TG 18:1_31:1

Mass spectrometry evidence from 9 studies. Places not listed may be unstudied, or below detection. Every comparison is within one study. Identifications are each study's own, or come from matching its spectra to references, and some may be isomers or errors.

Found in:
* blood plasma (Homo sapiens): 3 studies
* blood serum (Homo sapiens): 1 study
* umbilical cord blood plasma (Homo sapiens): 1 study
* MCF-7 cells (Homo sapiens): 1 study
* T-47D cells (Homo sapiens): 1 study
* A549 cells (Homo sapiens): 1 study
* bone marrow-derived macrophages (Mus musculus): 1 study
* liver (Mus musculus): 1 study

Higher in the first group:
* acetylated LDL preload vs untreated — bone marrow-derived macrophages from male C57BL/6J mice — 5.5× (n=4)
* TLR2 ligand (48 h) vs untreated — bone marrow-derived macrophages from male C57BL/6J mice — 4.7× (n=4)
* TLR3 ligand (48 h) vs untreated — bone marrow-derived macrophages from male C57BL/6J mice — 23× (n=4)
* TLR4 ligand (48 h) vs untreated — bone marrow-derived macrophages from male C57BL/6J mice — 48× (n=4); this study has 7 more such comparisons
* TLR2 ligand (24 h) vs untreated — bone marrow-derived macrophages differentiated in culture from C57BL/6J mice — 1.7× (n=4)
* TLR3 ligand (24 h) vs untreated — bone marrow-derived macrophages differentiated in culture from C57BL/6J mice — 2× (n=4)
* TLR7 ligand (24 h) vs untreated — bone marrow-derived macrophages differentiated in culture from C57BL/6J mice — 1.5× (n=4)
* TLR9 ligand (24 h) vs untreated — bone marrow-derived macrophages differentiated in culture from C57BL/6J mice — 1.7× (n=4); this study has 5 more such comparisons
* TLR2 ligand (48 h) vs untreated, wild type — bone marrow-derived macrophages from C57BL/6J mice — quantified only in WT TLR2 (n=4)
* TLR2 ligand (48 h) vs untreated, TRIF knockout — bone marrow-derived macrophages from C57BL/6J mice — quantified only in TRIFKO TLR2 (n=4)
* TLR2 ligand (48 h) vs untreated — bone marrow-derived macrophages from C57BL/6J mice — 14× (n=4)
* TLR3 ligand (48 h) vs untreated — bone marrow-derived macrophages from C57BL/6J mice — 37× (n=4)
* TLR4 ligand (48 h) vs untreated — bone marrow-derived macrophages from C57BL/6J mice — 28× (n=4)
* TLR7 ligand (48 h) vs untreated — bone marrow-derived macrophages from C57BL/6J mice — 63× (n=4); this study has 2 more such comparisons
* interferon-beta vs untreated — bone marrow-derived macrophages from C57BL/6J mice, wild-type — 1.8× (n=4)
* interferon-gamma vs untreated — bone marrow-derived macrophages from C57BL/6J mice, wild-type — 5.6× (n=4)
* TLR3 ligand vs untreated — bone marrow-derived macrophages from C57BL/6J mice, wild-type — 9.6× (n=4)
* TLR4 ligand vs untreated — bone marrow-derived macrophages from C57BL/6J mice, wild-type — 15× (n=4); this study has 4 more such comparisons
* chronic 10% CCl4 vs olive oil control — liver of adult male mice — 1.7× (n=6)
* giredestrant plus palbociclib (7 days) vs DMSO — human MCF-7 breast cancer cells — 1.8× (n=4)

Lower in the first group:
* giredestrant plus palbociclib (7 days) vs DMSO — human T-47D breast cancer cells — 2.6× (n=4)